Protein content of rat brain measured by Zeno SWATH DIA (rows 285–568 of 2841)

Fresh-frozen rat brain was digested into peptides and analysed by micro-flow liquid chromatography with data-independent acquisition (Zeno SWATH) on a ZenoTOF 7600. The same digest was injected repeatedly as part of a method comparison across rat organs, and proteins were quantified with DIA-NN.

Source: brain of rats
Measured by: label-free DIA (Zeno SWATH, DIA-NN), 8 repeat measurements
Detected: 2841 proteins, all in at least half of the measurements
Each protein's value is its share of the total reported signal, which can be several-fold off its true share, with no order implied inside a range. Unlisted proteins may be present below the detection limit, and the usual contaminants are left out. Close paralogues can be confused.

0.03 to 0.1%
gene	description
A1i3	Alpha-1-inhibitor 3
Aak1	AP2-associated protein kinase 1
Acat1	Acetyl-CoA acetyltransferase, mitochondrial
Acly	ATP-citrate synthase
Actr1a	Alpha-centractin
Actr3	Actin-related protein 3
Add1	Alpha-adducin
Add2	Beta-adducin
Ahcy	Adenosylhomocysteinase
Akr1a1	Aldo-keto reductase family 1 member A1
Akr1b1	Aldo-keto reductase family 1 member B1
Aldh5a1	Succinate-semialdehyde dehydrogenase, mitochondrial
Aldh6a1	Methylmalonate-semialdehyde/malonate-semialdehyde dehydrogenase [acylating], mitochondrial
Ank3	Ankyrin-3
Anp32a	Acidic leucine-rich nuclear phosphoprotein 32 family member A
Anxa5	Annexin A5
Anxa6	Annexin A6
Aqp4	Aquaporin-4
Arl8b	ADP-ribosylation factor-like protein 8B
Arpc5l	Actin-related protein 2/3 complex subunit 5-like protein
Asrgl1	Isoaspartyl peptidase/L-asparaginase
Atox1	Copper transport protein ATOX1
Atp2b2	Plasma membrane calcium-transporting ATPase 2
Atp2b3	Plasma membrane calcium-transporting ATPase 3
Atp5f1e	ATP synthase F(1) complex subunit epsilon, mitochondrial
Atp5mk	ATP synthase F(0) complex subunit k, mitochondrial
Atp6v1c1	V-type proton ATPase subunit C 1
Auh	Methylglutaconyl-CoA hydratase, mitochondrial
Baiap2	BAR/IMD domain-containing adapter protein 2
Basp1	Brain acid soluble protein 1
Bcan	Brevican core protein
Bcat1	Branched-chain-amino-acid aminotransferase, cytosolic
Bdh1	D-beta-hydroxybutyrate dehydrogenase, mitochondrial
Bsg	Basigin
Cadm2	Cell adhesion molecule 2
Cadm3	Cell adhesion molecule 3
Cadps	Calcium-dependent secretion activator 1
Calb1	Calbindin
Camk2b	Calcium/calmodulin-dependent protein kinase type II subunit beta
Camk2d	Calcium/calmodulin-dependent protein kinase type II subunit delta
Cand1	Cullin-associated NEDD8-dissociated protein 1
Cap2	Adenylyl cyclase-associated protein 2
Capzb	F-actin-capping protein subunit beta
Cbr1	Carbonyl reductase [NADPH] 1
Cct2	T-complex protein 1 subunit beta
Cct3	T-complex protein 1 subunit gamma
Cct4	T-complex protein 1 subunit delta
Cct5	T-complex protein 1 subunit epsilon
Cd59	CD59 glycoprotein
Cd9	CD9 antigen
Cdk16	Cyclin-dependent kinase 16
Cdk5	Cyclin-dependent kinase 5
Cltb	Clathrin light chain B
Cmpk1	UMP-CMP kinase
Cnrip1	CB1 cannabinoid receptor-interacting protein 1
Coro1a	Coronin-1A
Cotl1	Coactosin-like protein
Cplx1	Complexin-1
Cpne9	Copine-9
Crym	Ketimine reductase mu-crystallin
Cst3	Cystatin-C
Cstb	Cystatin-B
Ctbp1	C-terminal-binding protein 1
Ctsd	Cathepsin D
Cttn	Src substrate cortactin
Cttnbp2	Cortactin-binding protein 2
Cyp11a1	Cholesterol side-chain cleavage enzyme, mitochondrial
Dbn1	Drebrin
Dclk1	Serine/threonine-protein kinase DCLK1
Dctn2	Dynactin subunit 2
Ddx39b	Spliceosome RNA helicase Ddx39b
Dlg4	Disks large homolog 4
Dnajc5	DnaJ homolog subfamily C member 5
Dnm3	Dynamin-3
Dpysl4	Dihydropyrimidinase-related protein 4
Dstn	Destrin
Eef1a2	Elongation factor 1-alpha 2
Efhd2	EF-hand domain-containing protein D2
Ehd3	EH domain-containing protein 3
Epb41l1	Band 4.1-like protein 1
Erp29	Endoplasmic reticulum resident protein 29
Etfa	Electron transfer flavoprotein subunit alpha, mitochondrial
Fabp3	Fatty acid-binding protein, heart
Fabp5	Fatty acid-binding protein 5
Fasn	Fatty acid synthase
Fh	Fumarate hydratase, mitochondrial
Gap43	Neuromodulin
Gars1	Glycine--tRNA ligase
Gja1	Gap junction alpha-1 protein
Gmfb	Glia maturation factor beta
Gnai1	Guanine nucleotide-binding protein G(i) subunit alpha-1
Gnb5	Guanine nucleotide-binding protein subunit beta-5
Gpd1	Glycerol-3-phosphate dehydrogenase [NAD(+)], cytoplasmic
Gphn	Gephyrin
Gsta3	Glutathione S-transferase alpha-3
Gstm1	Glutathione S-transferase Mu 1
Gstm7	Glutathione S-transferase Mu 7
Gsto1	Glutathione S-transferase omega-1
Gstp1	Glutathione S-transferase P
Hadha	Trifunctional enzyme subunit alpha, mitochondrial
Hadhb	Trifunctional enzyme subunit beta, mitochondrial
Hba1	Hemoglobin subunit alpha-1/2
Hmgb1	High mobility group protein B1
Hnrnpa1	Heterogeneous nuclear ribonucleoprotein A1
Hnrnpc	Heterogeneous nuclear ribonucleoprotein C
Hnrnpd	Heterogeneous nuclear ribonucleoprotein D0
Hnrnpdl	Heterogeneous nuclear ribonucleoprotein D-like
Hnrnph2	Heterogeneous nuclear ribonucleoprotein H2
Hnrnpu	Heterogeneous nuclear ribonucleoprotein U
Homer1	Homer protein homolog 1
Hpca	Neuron-specific calcium-binding protein hippocalcin
Hpcal1	Hippocalcin-like protein 1
Hprt1	Hypoxanthine-guanine phosphoribosyltransferase
Hras	GTPase HRas
Hsd17b10	3-hydroxyacyl-CoA dehydrogenase type-2
Hsp90b1	Endoplasmin
Hspa4	Heat shock 70 kDa protein 4
Hspa5	Endoplasmic reticulum chaperone BiP
Hsph1	Heat shock protein 105 kDa
Idh2	Isocitrate dehydrogenase [NADP], mitochondrial
Ift80	Intraflagellar transport protein 80 homolog
Immt	MICOS complex subunit Mic60
Impa1	Inositol monophosphatase 1
Itpa	Inosine triphosphate pyrophosphatase
Kpnb1	Importin subunit beta-1
Lancl1	Glutathione S-transferase LANCL1
Lasp1	LIM and SH3 domain protein 1
Lin7c	Protein lin-7 homolog C
Ltbp2	Latent-transforming growth factor beta-binding protein 2
Maoa	Amine oxidase [flavin-containing] A
Map2k1	Dual specificity mitogen-activated protein kinase kinase 1
Mapt	Microtubule-associated protein tau
Mat2a	S-adenosylmethionine synthase isoform type-2
Mink1	Misshapen-like kinase 1
Mog	Myelin-oligodendrocyte glycoprotein
Mpc1	Mitochondrial pyruvate carrier 1
Msn	Moesin
Mt-atp8	ATP synthase F(0) complex subunit 8
Myh9	Myosin-9
Myl6	Myosin light polypeptide 6
Myo5a	Unconventional myosin-Va
Napa	Alpha-soluble NSF attachment protein
Napb	Beta-soluble NSF attachment protein
Naxe	NAD(P)H-hydrate epimerase
Ncan	Neurocan core protein
Ncdn	Neurochondrin
Nckap1	Nck-associated protein 1
Ndrg2	Protein NDRG2
Ndrg3	Protein NDRG3
Ndrg4	Protein NDRG4
Ndufa9	NADH dehydrogenase [ubiquinone] 1 alpha subcomplex subunit 9, mitochondrial
Ndufs2	NADH dehydrogenase [ubiquinone] iron-sulfur protein 2, mitochondrial
Ndufs6	NADH dehydrogenase [ubiquinone] iron-sulfur protein 6, mitochondrial
Necap1	Adaptin ear-binding coat-associated protein 1
Nedd8	Ubiquitin-like protein NEDD8
Nefh	Neurofilament heavy polypeptide
Nefm	Neurofilament medium polypeptide
Negr1	Neuronal growth regulator 1
Nfasc	Neurofascin
Nme1	Nucleoside diphosphate kinase A
Nono	Non-POU domain-containing octamer-binding protein
Nras	GTPase NRas
Ogdh	2-oxoglutarate dehydrogenase complex component E1
Ola1	Obg-like ATPase 1
Opa1	Dynamin-like GTPase OPA1, mitochondrial
Oxct1	Succinyl-CoA:3-ketoacid coenzyme A transferase 1, mitochondrial
P11517	Hemoglobin subunit beta-2
P56571	ES1 protein homolog, mitochondrial
Pafah1b1	Platelet-activating factor acetylhydrolase IB subunit alpha
Pafah1b2	Platelet-activating factor acetylhydrolase IB subunit alpha2
Pak1	Serine/threonine-protein kinase PAK 1
Pc	Pyruvate carboxylase, mitochondrial
Pcmt1	Protein-L-isoaspartate(D-aspartate) O-methyltransferase
Pdia3	Protein disulfide-isomerase A3
Pdxp	Chronophin
Pea15	Astrocytic phosphoprotein PEA-15
Pgm1	Phosphoglucomutase-1
Pgrmc1	Membrane-associated progesterone receptor component 1
Phyhip	Phytanoyl-CoA hydroxylase-interacting protein
Phyhipl	Phytanoyl-CoA hydroxylase-interacting protein-like
Pitpna	Phosphatidylinositol transfer protein alpha isoform
Plpp3	Phospholipid phosphatase 3
Pnp	Purine nucleoside phosphorylase
Ppib	Peptidyl-prolyl cis-trans isomerase B
Ppid	Peptidyl-prolyl cis-trans isomerase D
Ppp1ca	Serine/threonine-protein phosphatase PP1-alpha catalytic subunit
Ppp1cb	Serine/threonine-protein phosphatase PP1-beta catalytic subunit
Ppp1r7	Protein phosphatase 1 regulatory subunit 7
Ppp2ca	Serine/threonine-protein phosphatase 2A catalytic subunit alpha isoform
Ppp2r1b	Serine/threonine-protein phosphatase 2A 65 kDa regulatory subunit A beta isoform
Prdx4	Peroxiredoxin-4
Prkar2b	cAMP-dependent protein kinase type II-beta regulatory subunit
Prkcb	Protein kinase C beta type
Prps1	Ribose-phosphate pyrophosphokinase 1
Psma1	Proteasome subunit alpha type-1
Psmd10	26S proteasome non-ATPase regulatory subunit 10
Ptges3	Prostaglandin E synthase 3
Ptprz1	Receptor-type tyrosine-protein phosphatase zeta
Pura	Transcriptional activator protein Pur-alpha
Qdpr	Dihydropteridine reductase
Rab10	Ras-related protein Rab-10
Rab2a	Ras-related protein Rab-2A
Rab35	Ras-related protein Rab-35
Rack1	Small ribosomal subunit protein RACK1
Rad50	DNA repair protein RAD50
Rap1a	Ras-related protein Rap-1A
Rap2b	Ras-related protein Rap-2b
Reep5	Receptor expression-enhancing protein 5
Rhob	Rho-related GTP-binding protein RhoB
Rpl13	Large ribosomal subunit protein eL13
Rpl13a	Large ribosomal subunit protein uL13
Rpl18	Large ribosomal subunit protein eL18
Rpl23a	Large ribosomal subunit protein uL23
Rpl26	Large ribosomal subunit protein uL24
Rpl34	Large ribosomal subunit protein eL34
Rpl35	Large ribosomal subunit protein uL29
Rpl35a	Large ribosomal subunit protein eL33
Rpl38	Large ribosomal subunit protein eL38
Rpl4	Large ribosomal subunit protein uL4
Rpl5	Large ribosomal subunit protein uL18
Rpl7a	Large ribosomal subunit protein eL8
Rpl9	Large ribosomal subunit protein uL6
Rplp2	Large ribosomal subunit protein P2
Rps12	Small ribosomal subunit protein eS12
Rps13	Small ribosomal subunit protein uS15
Rps15a	Small ribosomal subunit protein uS8
Rps16	Small ribosomal subunit protein uS9
Rps19	Small ribosomal subunit protein eS19
Rps2	Small ribosomal subunit protein uS5
Rps20	Small ribosomal subunit protein uS10
Rps25	Small ribosomal subunit protein eS25
Rps26	Small ribosomal subunit protein eS26
Rps3	Small ribosomal subunit protein uS3
Rps3a	Small ribosomal subunit protein eS1
Rps6	Small ribosomal subunit protein eS6
Rps8	Small ribosomal subunit protein eS8
Rps9	Small ribosomal subunit protein uS4
Rpsa	Small ribosomal subunit protein uS2
Rtn1	Reticulon-1
Rtn3	Reticulon-3
Rufy3	Protein RUFY3
Sars1	Serine--tRNA ligase, cytoplasmic
Scamp5	Secretory carrier-associated membrane protein 5
Scn2a	Sodium channel protein type 2 subunit alpha
Scrn1	Secernin-1
Sdha	Succinate dehydrogenase [ubiquinone] flavoprotein subunit, mitochondrial
Septin2	Septin-2
Septin3	Neuronal-specific septin-3
Septin8	Septin-8
Sh3gl1	Endophilin-A2
Skp1	S-phase kinase-associated protein 1
Slc12a5	Solute carrier family 12 member 5
Slc25a18	Mitochondrial glutamate carrier 2
Slc2a1	Solute carrier family 2, facilitated glucose transporter member 1
Slc2a3	Solute carrier family 2, facilitated glucose transporter member 3
Slc4a4	Electrogenic sodium bicarbonate cotransporter 1
Slc8a2	Sodium/calcium exchanger 2
Snap91	Clathrin coat assembly protein AP180
Sorbs2	Sorbin and SH3 domain-containing protein 2
Spg7	Mitochondrial inner membrane m-AAA protease component paraplegin
Stip1	Stress-induced-phosphoprotein 1
Stx1a	Syntaxin-1A
Sv2b	Synaptic vesicle glycoprotein 2B
Syngap1	Ras/Rap GTPase-activating protein SynGAP
Synj1	Synaptojanin-1
Taldo1	Transaldolase
Tcp1	T-complex protein 1 subunit alpha
Tf	Serotransferrin
Timm13	Mitochondrial import inner membrane translocase subunit Tim13
Tnr	Tenascin-R
Tomm70	Mitochondrial import receptor subunit TOM70
Tpm4	Tropomyosin alpha-4 chain
Tpt1	Translationally-controlled tumor protein
Trmt10c	tRNA methyltransferase 10 homolog C
Ttyh1	Protein tweety homolog 1
Tubb2b	Tubulin beta-2B chain
Tufm	Elongation factor Tu, mitochondrial
Ube2d3	Ubiquitin-conjugating enzyme E2 D3
Uqcrh	Cytochrome b-c1 complex subunit 6, mitochondrial
Uqcrq	Cytochrome b-c1 complex subunit 8
Vapa	Vesicle-associated membrane protein-associated protein A
Vapb	Vesicle-associated membrane protein-associated protein B
Vat1	Synaptic vesicle membrane protein VAT-1 homolog
Vcp	Transitional endoplasmic reticulum ATPase